# HEAT repeat-containing protein 5A (HEATR5A) in Homo sapiens

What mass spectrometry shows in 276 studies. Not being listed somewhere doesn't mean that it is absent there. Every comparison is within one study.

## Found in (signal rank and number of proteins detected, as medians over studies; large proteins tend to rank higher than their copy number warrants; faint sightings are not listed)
  cervical squamous cell carcinoma cells; #380 of 6300 (1 study)
  A549-hACE2 cells; #1000 of 6700 (1 study)
  A549-hACE2 cells (Homo sapiens with Severe acute respiratory syndrome coronavirus 2); #1000 of 6700 (1 study)
  mesangial cells; #1400 of 6800 (1 study)
  chorionic villi; #690 of 1500 (1 study)
  iPSC-derived astrocytes (Homo sapiens with JC polyomavirus); #1600 of 7600 (1 study)
  differentiated neurons; #1200 of 3200 (1 study)
  NCI-H2030 cells; #1700 of 6200 (1 study)
  skeletal muscle fibers; #1100 of 2800 (2 studies, 550 to 1700)
  osteoblasts; #1900 of 7100 (1 study)
  A549 cells (Homo sapiens with Influenza B virus); #1700 of 5300 (1 study)
  hepatic progenitor cells; #1400 of 3400 (1 study)
  D283 Med cells; #2400 of 9600 (1 study)
  NCI-H1568 cells; #2100 of 7200 (1 study)
  differentiated neural progenitor cells; #1900 of 5900 (1 study)
  PANC-1 cells; #2100 of 7100 (2 studies, 1600 to 2600)
  blood platelets; #1600 of 3700 (2 studies, 1200 to 1900)
  hepatic stellate cells; #2200 of 6400 (1 study)
  ARPE-19 cells; #2200 of 6600 (2 studies, 2100 to 2400)
  bone marrow mesenchymal stem cells; #2300 of 7100 (1 study)
  Caco-2 cells; #2300 of 6800 (3 studies, 1700 to 4400)
  pleura; #2100 of 5500 (1 study)
  K029A cells; #2300 of 6600 (1 study)
  K562 cells; #2600 of 8100 (5 studies, 1000 to 5800)
  cultured breast cell line; #2400 of 6900 (1 study)
  PC-3 cells; #2500 of 7500 (3 studies, 1400 to 4000)
  Mast97 cells; #2700 of 8700 (1 study)
  mesenchymal stem cells; #2500 of 7500 (1 study)
  skeletal muscle myotubes; #1700 of 3300 (1 study)
  synovial membrane; #2400 of 7000 (1 study)
  placenta barrier model; #2500 of 7000 (1 study)
  Huh7 cells (Homo sapiens with MERS coronavirus); #2400 of 6900 (1 study)
  fibroblasts (Homo sapiens with Murine respirovirus); #2600 of 7300 (1 study)
  MIA PaCa-2 cells; #2500 of 6800 (3 studies, 2200 to 3600)
  dermal fibroblasts; #2400 of 5900 (3 studies, 1300 to 3800)
  skin fibroblasts; #2700 of 7300 (2 studies, 2400 to 3000)
  fibroblasts; #2600 of 6800 (3 studies, 2600 to 4300)
  colon goblet cells; #2700 of 6800 (1 study)
  SK-MEL-28 cells; #3400 of 11000 (1 study)
  LNCaP cells; #3000 of 8800 (1 study)
  SW1990 cells; #2800 of 7000 (1 study)
  dermal microvascular endothelial cells; #2700 of 6500 (1 study)
  H4 neuroglioma cells; #2000 of 3500 (1 study)
  HFFF-TERT fibroblasts (Homo sapiens with Human betaherpesvirus 5); #2800 of 7000 (2 studies, 2700 to 2900)
  organotypic epidermis; #2800 of 6700 (1 study)
  kidney tubular epithelial cells; #3300 of 9200 (1 study)
  A549 cells (Homo sapiens with Human adenovirus C serotype 5); #2600 of 5600 (1 study)
  neuroepithelial stem cells; #2000 of 3200 (1 study)
  synovial fibroblasts; #2700 of 6000 (1 study)
  HFFF2 cells; #2900 of 6700 (1 study)
  bone marrow mesenchymal stromal cells; #2400 of 4800 (2 studies, 2200 to 2700)
  hepatocyte-like cells; #2000 of 3300 (1 study)
  glioblastoma cells; #3300 of 8700 (2 studies, 2700 to 3800)
  fibroblasts (Homo sapiens with human cytomegalovirus); #2900 of 6600 (1 study)
  MDA-MB-468 cells; #2900 of 6700 (3 studies, 2800 to 3400)
  MAST109 cells; #3300 of 8700 (1 study)
  MEL202 R625G-DEG cells; #3200 of 7900 (1 study)
  transplanted colon organoids; #3000 of 6700 (1 study)
  LS180 cells; #3800 of 11000 (1 study)
  Huh7 cells; #3100 of 7500 (6 studies, 2200 to 3700)
  SK-BR-3 cells; #2700 of 5600 (1 study)
  HPAC cells; #2800 of 6100 (1 study)
  BT-20 cells; #3300 of 8100 (1 study)
  lentoid bodies; #3400 of 8700 (1 study)
  DU145 cells; #2900 of 6200 (2 studies, 2600 to 3300)
  HCCLM3 cells; #2900 of 5800 (1 study)
  UPMM3 cells; #2200 of 3200 (1 study)
  platelets; #2300 of 3500 (3 studies, 2000 to 2500)
  T47D cells; #2900 of 5600 (3 studies, 1700 to 4500)
  foreskin fibroblasts; #3300 of 7200 (1 study)
  colon organoids; #2900 of 5400 (2 studies, 2000 to 3800)
  NCI-H1650 cells; #2300 of 3300 (1 study)
  Huh7 cells (Homo sapiens with SARS coronavirus); #3100 of 6500 (1 study)
  EA.hy926 cells; #3500 of 7900 (2 studies, 2000 to 4900)
  liver sinusoidal endothelial cells; #3300 of 6800 (1 study)
  SUM159PT cells; #3000 of 5600 (1 study)
  Tig120 fibroblasts; #2400 of 3500 (1 study)
  cultured adipocytes; #3100 of 6000 (1 study)
  osteosarcoma cells; #3400 of 7100 (1 study)
  coronary artery smooth muscle cells; #2500 of 3800 (1 study)
  colorectal cancer organoids; #3300 of 6300 (2 studies, 3200 to 3400)
  embryonic stem cells; #4000 of 9300 (2 studies, 3500 to 4600)
  A549 cells (Homo sapiens with Influenza A virus); #3900 of 8600 (3 studies, 2000 to 4700)
  MCF10A cells; #3600 of 7400 (3 studies, 3200 to 5800)
  SCaBER cells; #3100 of 5400 (1 study)
  HepG2 cells; #3700 of 7700 (11 studies, middle half 3100 to 4200)
  HEK293T cells; #3600 of 7500 (12 studies, middle half 2900 to 4900)
  HFFF-TERT fibroblasts (Homo sapiens with human cytomegalovirus); #3200 of 5800 (1 study)
  intestinal epithelial cell monolayers; #3100 of 5500 (1 study)
  white matter; #3500 of 6900 (1 study)
  Huh7 cells (Homo sapiens with Severe acute respiratory syndrome coronavirus 2); #3700 of 7600 (1 study)
  HepAD38 cells; #2800 of 4400 (1 study)
  HT-1080 cells; #4000 of 8900 (1 study)
  HAP1 cells; #3800 of 7600 (5 studies, 2800 to 4900)
  HFFF2 cells (Homo sapiens with Human betaherpesvirus 5); #3600 of 6800 (1 study)
  TIG-3 cells; #3600 of 6700 (1 study)
  iPSC-derived astrocytes; #3600 of 6900 (3 studies, 3200 to 4100)
  A549 cells; #3700 of 7300 (15 studies, middle half 3100 to 4500)
  MV4-11 cells; #3800 of 7400 (1 study)
  giant cell tumor of bone cells; #3700 of 7000 (1 study)
  MDA-MB-231-LM2 cells; #3300 of 5600 (1 study)
  LM2 cells; #3800 of 7400 (1 study)
  retinal pigment epithelium; #3800 of 7100 (1 study)
  KM12L4a cells; #3400 of 5600 (1 study)
  lung; #4500 of 9800 (2 studies, 3000 to 6000)
  iPSC-derived neural cells; #4100 of 8300 (1 study)
  testis; #3400 of 5700 (1 study)
  colorectal tumor; #4100 of 8000 (2 studies, 3100 to 5000)
  WM239A cells; #3900 of 7200 (1 study)
  ovarian tumor; #4300 of 8900 (1 study)
  KURAMOCHI cells; #3300 of 5100 (1 study)
  A-498 cells; #4000 of 7400 (1 study)
  LGG275 astrocytoma cells; #3400 of 5300 (1 study)
  iPSC-derived retinal pigment epithelium; #4100 of 7600 (1 study)
  hESC-derived organoids; #4000 of 7200 (1 study)
  kidney cortex; #3700 of 6200 (1 study)
  pancreatic tumor; #4300 of 8200 (2 studies, 3500 to 5100)
  LNCaP AI cells; #3900 of 6700 (1 study)
  articular chondrocytes; #4000 of 7200 (1 study)
  monocyte-derived macrophages; #3600 of 5800 (2 studies, 3500 to 3800)
  cholangiocytes; #4100 of 7500 (1 study)
  293T cells; #4200 of 7600 (1 study)
  QBI-293 cells; #4000 of 7000 (1 study)
  LM3 cells; #3500 of 5300 (1 study)
  293T cells (Homo sapiens with Severe acute respiratory syndrome coronavirus 2); #4200 of 7600 (1 study)
  BT-549 cells; #4200 of 7200 (2 studies, 3900 to 4400)
  hTERT RPE-1 cells; #4300 of 7800 (2 studies, 3400 to 5300)
  HaCaT cells (Homo sapiens with Human alphaherpesvirus 1); #3700 of 5800 (1 study)
  KM12 cells; #4000 of 6700 (1 study)
  A549-ACE2 cells; #3900 of 6300 (1 study)
  induced pluripotent stem cells; #4400 of 7800 (7 studies, 2800 to 5300)
  SaOS-2 cells; #4200 of 7000 (1 study)
  A549-ACE2 cells (Homo sapiens with Severe acute respiratory syndrome coronavirus 2); #3900 of 6000 (2 studies)
  liver spheroids; #3900 of 5900 (1 study)
  MCF7 cells; #4400 of 7600 (6 studies, 2100 to 5700)
  pancreatic cancer cells; #4000 of 6300 (1 study)
  heart left ventricle; #3700 of 5500 (3 studies, 1300 to 4200)
  RKO cells; #3900 of 5900 (1 study)
  MNT-1 cells; #3800 of 5800 (2 studies, 2300 to 5400)
  BT-474 cells; #4000 of 6100 (3 studies, 2100 to 5600)
  THP-1 macrophages; #4300 of 7100 (1 study)
  THP-1 macrophages (Homo sapiens with Vaccinia virus); #4300 of 7200 (1 study)
  NCI-H660 cells; #4900 of 9500 (1 study)
  ovarian clear cell carcinoma cells; #4000 of 6100 (1 study)
  Calu-3 cells (Homo sapiens with Severe acute respiratory syndrome coronavirus 2); #4400 of 7400 (2 studies, 4300 to 4500)
  SH-SY5Y cells; #4800 of 8600 (8 studies, middle half 4400 to 5100)
  MDA-MB-231 cells; #4300 of 7000 (7 studies, 2800 to 4900)
  HEK293 cells; #4500 of 7700 (11 studies, middle half 4200 to 4900)
  Caco-2 cells (Homo sapiens with Severe acute respiratory syndrome coronavirus 2); #4400 of 7400 (1 study)
  adrenal gland; #4100 of 6300 (1 study)
  intestinal organoid monolayers (Homo sapiens with microbial community); #4200 of 6300 (1 study)
  HaCaT cells; #4800 of 8400 (3 studies, 3600 to 6200)
  iPSC-derived microglia; #4300 of 6700 (2 studies, 4100 to 4500)
  valve interstitial cells; #4600 of 7600 (1 study)
  enteroids; #4200 of 6300 (1 study)
  embryoid bodies; #4400 of 7200 (1 study)
  OCI-Ly1 cells; #4700 of 7900 (1 study)
  trophectoderm-like cells; #4900 of 8600 (1 study)
  KCNR cells; #4900 of 8700 (1 study)
  patient-derived tumoroids; #4300 of 6600 (1 study)
  GP2d cells; #4200 of 6200 (1 study)
  SKOV3-IP1 cells; #4200 of 6300 (1 study)
  HCT116 cells; #5300 of 9900 (2 studies, 4900 to 5800)
  SNU-C5 cells (Homo sapiens with Escherichia coli); #5200 of 9100 (1 study)
  1321N1 cells; #5600 of 11000 (1 study)
  SNU-C5 cells; #4800 of 8000 (1 study)
  iPSC-derived neuronal cells; #4800 of 7600 (1 study)
  NCI-H1975 cells; #4900 of 7900 (1 study)
  Calu-3 cells; #4800 of 7400 (1 study)
  NB1 cells; #5100 of 8300 (2 studies, 4300 to 5900)
  breast tumor; #4600 of 6700 (1 study)
  SK-MEL-2 cells; #4500 of 6600 (1 study)
  KM12C cells; #4600 of 6800 (1 study)
  MCF7 and T47D cells; #4900 of 7400 (1 study)
  Flp-In T-REx 293 cells; #5300 of 8300 (1 study)
  HEK293 Flp-In cells; #5400 of 8400 (1 study)
  urothelial cells; #5100 of 7500 (1 study)
  urothelial cells (Homo sapiens with BK polyomavirus); #5100 of 7500 (1 study)
  22Rv1 cells; #5100 of 7300 (1 study)
  U2OS cells; #5400 of 8200 (2 studies, 3800 to 7000)
  renal proximal tubular epithelial cells; #5200 of 7500 (1 study)
  BE(2)-C cells; #5200 of 7400 (1 study)
  A375 cells; #5600 of 8600 (2 studies, 5600 to 5700)
  glioma stem cells; #5600 of 8500 (2 studies, 4900 to 6300)
  NCI-H929 cells; #5600 of 8500 (1 study)
  iPSC-derived cardiomyocytes; #5800 of 8800 (2 studies, 4400 to 7100)
  PSN1 cells; #5900 of 8900 (1 study)
  HT-29 cells; #6200 of 9400 (2 studies, 5800 to 6700)
  T-REx-293 cells; #6100 of 8900 (1 study)
  iPSC-derived macrophages; #6200 of 9100 (1 study)
  Merkel cell carcinoma xenograft tumor (Homo sapiens with Mus musculus); #7500 of 11000 (1 study)

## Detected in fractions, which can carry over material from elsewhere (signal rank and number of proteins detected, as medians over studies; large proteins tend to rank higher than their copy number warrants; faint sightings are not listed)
  Huh7 cells, cytoplasm; #580 of 5700 (1 study)
  SHEP21N cells, membranes; #730 of 3200 (1 study)
  metastatic melanoma tissue, extracellular vesicles; #1200 of 6000 (1 study)

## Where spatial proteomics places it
  cytosol; NCI-H727 cells, HEK293 cells, A549 cells
  cytosol, including cytoskeleton; HCC827 cells, MCF7 cells, NCI-H322 cells

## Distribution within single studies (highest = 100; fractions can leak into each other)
  pleura cancer cell lines 100, skin cancer cell lines 70, lung cancer cell lines 60, central nervous system cancer cell lines 58, down to autonomic ganglia cancer cell lines 31
  hepatic stellate cells 100, liver sinusoidal endothelial cells 36, Kupffer cells 2
  foreskin fibroblasts 100, induced pluripotent stem cells 87, embryoid bodies 55
  HEK293T cells 100, U2OS cells 87, RPE1 cells 85, HCT116 cells 53
  NCI-H2030 cells 100, SK-MEL-2 cells 50, NCI-H1975 cells 38, MCF7 cells 24, down to K562 cells 12
  PANC-1 cells 100, MIA PaCa-2 cells 51, SW1990 cells 50, HPAC cells 44, down to AsPC-1 cells 1
  fractions of HEK293T cells: SEC61b-positive ER membrane vesicles 100, microsomes 26, whole 25

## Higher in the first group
  human ASC/TERT1 adipose-derived mesenchymal stem cells carrying an empty vector | osteogenic induction for 14 days vs growth medium (day 0), mock control cells | 1.7-fold (n=3)
  human neocortex-derived neuroepithelial stem cell cultures | 30 days of differentiation vs undifferentiated stem cells | 1.9-fold (n=3)
  human neocortex-derived neuroepithelial stem cell cultures | 60 days of differentiation vs undifferentiated stem cells | 1.9-fold (n=3)
  human neocortex-derived neuroepithelial stem cell cultures | 90 days of differentiation vs undifferentiated stem cells | 1.9-fold (n=3)
  human neocortex-derived neuroepithelial stem cell cultures | 120 days of differentiation vs undifferentiated stem cells | 2-fold (n=2)
  human EW-22 Ewing sarcoma cells with doxycycline-inducible EWSR1-FLI1 shRNA | doxycycline-induced EWSR1-FLI1 knockdown vs untreated | 2.6-fold (n=3)
  microdissected parenchymal regions of pancreas from pancreatic ductal adenocarcinoma patients | neoplastic parenchyma vs histologically healthy acinar parenchyma | 3.7-fold (n=9)
  patient-derived GNS166 glioma stem cells cultured as adherent neural stem cell cultures | 5 µM FRB44 vs untreated | 1.6-fold (n=4)
  patient-derived GNS166 glioma stem cells cultured as adherent neural stem cell cultures | 5 µM FRB56 vs untreated | 1.5-fold (n=4)
  human hTERT RPE-1 retinal pigment epithelial cells | ionizing radiation-induced senescence vs proliferating cells | 2.6-fold (n=4)
  NP-40-soluble fraction of human IMR90 lung fibroblasts | replicative senescent vs proliferative | 1.5-fold (n=4)
  proliferative early-passage human IMR90 lung fibroblasts | serum starvation (0.01% FBS, 1 day) vs complete medium | 1.5-fold (n=3)
  human H9 embryonic stem cell-derived induced neurons at day 20 of differentiation | ATG12 knockout vs wild type | 1.3-fold (n=4)
  human iPSC-derived cardiomyocytes | day 60 vs day 5 of maturation, cTnC D65A mutant | 4.1-fold (n=3)
  liver tissue from patients with hepatocellular carcinoma | hepatocellular carcinoma tumor vs adjacent non-tumor tissue | 2.9-fold (n=124)
  human MCF10A cells | TGF-β1 (10 days) vs untreated | 1.6-fold (n=2)
  human MCF7 breast cancer cells | long-term estrogen-deprived (LTED) vs parental, both serum-starved and unstimulated | 1.6-fold (n=3)
  human MCF7 breast cancer cells | long-term estrogen-deprived (LTED) cells in their own estrogen-free medium vs parental cells in normal medium | 2.3-fold (n=3)
  human MCF7 breast cancer cells | long-term estrogen deprivation vs parental regular medium | 2.2-fold (n=3)
  human MDA-MB-231 breast cancer cells | palbociclib (7 days) vs DMSO, in serum-containing medium | 1.3-fold (n=2)
  human MDA-MB-231 breast cancer cells | palbociclib (7 days) vs DMSO, serum-free medium for the last 24 h | 1.3-fold (n=3)
  human pancreatic ductal adenocarcinoma cells | JWJ-01-306 (5 days) vs DMSO | 1.7-fold (n=3)
  human PC3 prostate cancer cells vs human RWPE-1 benign prostate epithelial cells | PC3 prostate cancer cells vs benign RWPE-1 cells, both in MEM | 2.4-fold (n=3)
  human ReNcell neural stem cells differentiated into neurons | day 3 vs day 0 of neuronal induction, 2D culture | 2-fold (n=2)
  human ReNcell neural stem cells differentiated into neurons | day 8 vs day 0 of neuronal induction, 2D culture | 2.5-fold (n=2)
  human ReNcell neural stem cells differentiated into neurons | day 18 vs day 0 of neuronal induction, 2D culture | 2-fold (n=2)
  human ReNcell neural stem cells differentiated into neurons | day 3 vs day 0 of neuronal induction, 3D culture | 1.5-fold (n=2); this study has 2 more such comparisons
  human SH-SY5Y neuroblastoma cells | FT671 vs DMSO, undifferentiated | 1.7-fold (n=3)
  human SH-SY5Y neuroblastoma cells | differentiation for 10 days vs undifferentiated, wild type | 1.7-fold (n=3)
  human SK-N-BE2 neuroblastoma cells expressing Cas9 | MPP8 knockout vs non-targeting control | quantified only in MPP8 knockout (n=3)

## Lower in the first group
  embryoid bodies differentiated from human hi12 iPSCs vs human hi12 induced pluripotent stem cells | embryoid bodies vs iPSCs | 1.6-fold (n=3)
  human EW-1 Ewing sarcoma cells with doxycycline-inducible EWSR1-FLI1 shRNA | doxycycline-induced EWSR1-FLI1 knockdown vs untreated | 1.9-fold (n=3)
  human HCT-116 colon cancer cells | CB039 (24 h) vs DMSO | 1.5-fold (n=4)
  human HEK293 wild-type cells | hypoxia (1% O2, 1 week) vs normoxia (21% O2) | 1.6-fold (n=3)
  hepatic progenitor cells (day 9 of differentiation) derived from human embryonic stem cells | HNF4A DNA-binding domain deletion vs wild type, at day 9 | 1.8-fold (n=4)
  human HFF-1 foreskin fibroblasts | HCMV infection (72 h) vs mock, in ZAP knockout cells | 1.5-fold (n=4)
  proliferative early-passage human IMR90 lung fibroblasts | DMAG-17 (3 days) vs untreated | 1.7-fold (n=3)
  H9 human embryonic stem cells differentiating into induced neurons by NGN2 induction | day 6 vs day 0 of neuronal differentiation | 1.3-fold (n=2)
  H9 human embryonic stem cells differentiating into induced neurons by NGN2 induction | day 8 vs day 0 of neuronal differentiation | 1.4-fold (n=2)
  H9 human embryonic stem cells differentiating into induced neurons by NGN2 induction | day 10 vs day 0 of neuronal differentiation | 1.5-fold (n=2)
  H9 human embryonic stem cells differentiating into induced neurons by NGN2 induction | day 12 vs day 0 of neuronal differentiation | 1.7-fold (n=2)
  day-12 induced neurons derived from human H9 embryonic stem cells | ATG12 knockout vs wild type | 1.4-fold (n=3)
  human iPSC-derived cells carrying doxycycline-inducible NGN2, cultured feeder-free | day 7 of neuronal induction vs undifferentiated iPSCs | 3-fold (n=3)
  human iPSC-derived cells carrying doxycycline-inducible NGN2, cultured feeder-free | day 14 of neuronal induction vs undifferentiated iPSCs | 2.2-fold (n=3)
  human induced pluripotent stem cells 201B7 vs human dermal fibroblasts HDF1388 in culture | iPSC 201B7 vs parental dermal fibroblasts | 5.3-fold (n=3)
  small extracellular vesicles from the supernatant of human iPSC-derived astrocytes | TNFα and IL-1β stimulation (14 days) vs unstimulated | 2.2-fold (n=5)
  human KOLF2.1J iPSCs differentiated into neurons in culture | day 3 of neuronal differentiation vs undifferentiated iPSCs | 1.7-fold (n=5)
  human KOLF2.1J iPSCs differentiated into neurons in culture | day 7 of neuronal differentiation vs undifferentiated iPSCs | 5.3-fold (n=5)
  human KOLF2.1J iPSCs differentiated into neurons in culture | day 10 of neuronal differentiation vs undifferentiated iPSCs | 5-fold (n=5)
  human KOLF2.1J iPSCs differentiated into neurons in culture | day 21 of neuronal differentiation vs undifferentiated iPSCs | 3.7-fold (n=5)
  human Ff-I01 iPSCs differentiated into hepatocyte-like cells in 2D culture | day 4 of differentiation vs day 0 iPSCs | 1.8-fold (n=2)
  human Ff-I01 iPSCs differentiated into hepatocyte-like cells in 2D culture | day 7 of differentiation vs day 0 iPSCs | 2.4-fold (n=3)
  human Ff-I01 iPSCs differentiated into hepatocyte-like cells in 2D culture | day 9 of differentiation vs day 0 iPSCs | 1.6-fold (n=3)
  human K029A melanoma cells | chronic BRAF-inhibitor resistant vs parental, both DMSO-treated | 1.8-fold (n=3)
  human MCF7 breast cancer cells | tamoxifen-resistant (TAMR) vs parental, both serum-starved and unstimulated | 1.8-fold (n=3)
  primary human myotubes differentiated in culture from skeletal muscle myoblasts in serum-free medium | day 10 vs day 1 of differentiation, without IGF1 | 2-fold (n=4)
  human P12-ICHIKAWA T-cell acute lymphoblastic leukemia cells | triciribine (24 h) vs DMSO (24 h) | 1.6-fold (n=4)
  human SH-SY5Y neuroblastoma cells | differentiated vs undifferentiated, wild type | 2-fold (n=3)

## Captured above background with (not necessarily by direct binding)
  anti-FLAG pull-downs from human BT-12 atypical teratoid rhabdoid tumor cells | 3xFLAG-AMBRA1 pull-down vs 3xFLAG alone, both with pevonedistat | quantified only in BT12 AMBRA1 inhibitor (n=5)
  StcE E447D mucin pull-downs from human Capan-2 pancreatic cancer cell lysate vs human Capan-2 pancreatic cancer cell lysate | StcE E447D pull-down vs unenriched lysate | 18-fold (n=3)
  streptavidin pull-downs of BN2-labeled proteins from human cells with doxycycline-inducible APEX2-ILK | APEX2-ILK induced vs not induced | 2.3-fold (n=3)
  anti-GFP BiCAP pull-downs from human HEK293T cells co-expressing V1 and V2 constructs | FAM134B BiCAP pull-down vs control vector pull-down | 2.5-fold (n=3)
  anti-GFP BiCAP pull-downs from human HEK293T cells co-expressing V1 and V2 constructs | FAM134B BiCAP pull-down vs control vector pull-down, both with Torin 1 | 2.4-fold (n=3)
  APEX2 proximity-labelling streptavidin pull-downs from human U2OS Flp-In T-REx cells expressing mitochondria-anchored FRB-FIS1 | APEX2-ULK1 wild type vs APEX2 alone, both tethered to mitochondria | quantified only in ULK1 wild-type (n=3)

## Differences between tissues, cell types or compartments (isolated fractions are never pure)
  human neural stem cells | nucleus vs whole cell input | 1.7-fold lower (n=4)

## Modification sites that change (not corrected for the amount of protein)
  S1647 phosphorylation (Q86XA9): human MCF7 breast cancer cells | long-term estrogen-deprived (LTED) vs parental, both serum-starved and unstimulated | 9.1-fold higher (n=3)
  S1647 phosphorylation (Q86XA9): human MCF7 breast cancer cells | long-term estrogen-deprived (LTED) cells in their own estrogen-free medium vs parental cells in normal medium | 4.1-fold higher (n=3)
  S1647 phosphorylation (Q86XA9): human pluripotent stem cells differentiating into cerebral organoids | 8 days vs 0 min of differentiation | 1.7-fold higher (n=4)